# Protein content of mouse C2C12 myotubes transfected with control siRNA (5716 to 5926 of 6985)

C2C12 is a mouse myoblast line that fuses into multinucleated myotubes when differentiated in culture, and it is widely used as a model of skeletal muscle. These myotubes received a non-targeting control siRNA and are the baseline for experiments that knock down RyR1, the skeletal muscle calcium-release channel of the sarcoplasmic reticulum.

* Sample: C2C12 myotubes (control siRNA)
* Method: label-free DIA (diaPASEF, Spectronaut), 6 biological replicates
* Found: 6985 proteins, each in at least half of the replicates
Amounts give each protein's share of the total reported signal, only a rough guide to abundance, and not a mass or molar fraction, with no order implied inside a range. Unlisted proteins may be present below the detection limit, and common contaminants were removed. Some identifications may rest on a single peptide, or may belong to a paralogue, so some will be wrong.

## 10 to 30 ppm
* Armcx4
* B3galnt2
* Dgke
* Dvl2
* Eepd1
* Ift46
* Stat5b
* Wdr41

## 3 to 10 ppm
* Aar2
* Abitram
* Acsl6
* Adamtsl4
* Adissp
* Afap1l1
* Ahcyl1
* Amn1
* Ap1ar
* Arhgap23
* Armt1
* Arnt
* B4galt3
* Bap1
* Bbs1
* Bcat1
* Bcl9l
* Bmpr1a
* Bod1
* Casp8
* Ccdc86
* Ccnt2
* Ccpg1
* Cdca8
* Cep68
* Cers1
* Chaf1b
* Clec2d
* Clk3
* Cmtm4
* Cnot11
* Commd4
* Cryzl1
* Cyhr1
* Ddr2
* Derpc
* Dpp8
* Dpy19l3
* Dtd2
* Elmo2
* Ep300
* Epb41
* Epn1
* Ercc5
* Faim
* Fastkd5
* Fbxl8
* Fbxo28
* Fbxo30
* Fosl2
* Ganc
* Gga2
* Ghr
* Gipc1
* Gm45902
* Gprc5b
* Gtf3c6
* Habp4
* Hdac3
* Hmbs
* Homer1
* Htra3
* Idua
* Il1rap
* Il4r
* Ipo13
* Iqgap3
* Itgb3
* Jam2
* Kansl3
* Kctd9
* Klhdc2
* Kmt2a
* Krit1
* Krtcap2
* Kxd1
* Ldb1
* Limd1
* Lpin3
* Lpl
* Lrrc17
* Lrrc8a
* Lyrm7
* Map2
* Map2k3
* Mapkapk2
* Matn2
* Mboat2
* Med13
* Med24
* Med29
* Mfap3l
* Mfsd5
* Msto1
* Myh13
* Myo9a
* Naa16
* Naf1
* Nav2
* Nsd2
* Ntan1
* Ntn1
* Nudt13
* Ociad2
* Oplah
* Pcid2
* Pdk4
* Pdzd8
* Pdzrn3
* Pecr
* Pex19
* Pir
* Pitx2
* Pkp2
* Pla2g12a
* Plat
* Pmvk
* Pnisr
* Pno1
* Pola1
* Polr3f
* Pomt2
* Ppp1r11
* Ppp1r37
* Prcc
* Prps2
* Pter
* Q9D937, Uncharacterized protein C11orf98 homolog
* R3hdm1
* Rab3ip
* Rab43
* Rbm33
* Rc3h1
* Rfc1
* Rgs3
* Rlig1
* Rnf128
* Rnf6
* Rock1
* Rrm2
* Rundc3a
* Sbk1
* Scaf1
* Sec14l2
* Sema3b
* Senp1
* Sestd1
* Sin3b
* Slc38a1
* Slc39a14
* Slc4a3
* Slc9a9
* Smyd2
* Snx13
* Sod3
* Sord
* Sort1
* Sra1
* St3gal3
* Ston2
* Sulf2
* Taf5
* Tbc1d8
* Tcf20
* Tcf4
* Tenm3
* Tgfb2
* Tgoln1
* Tma16
* Tmem263
* Tmem41a
* Tmem53
* Tmem97
* Trappc6b
* Trim13
* Tsc1
* Tspan15
* Ttc27
* Ttc7b
* Ttf2
* Txlng
* Tysnd1
* Ubac1
* Ube2g1
* Ulk3
* Unc45a
* Unc93b1
* Usp11
* Usp25
* Usp30
* Usp36
* Vgll3
* Wrap53
* Xrn1
* Yju2b
* Ythdf1
* Zer1
* Zfyve27
* Zfyve9
* Zmym4
* Znf280c
* Znf592
* Zswim8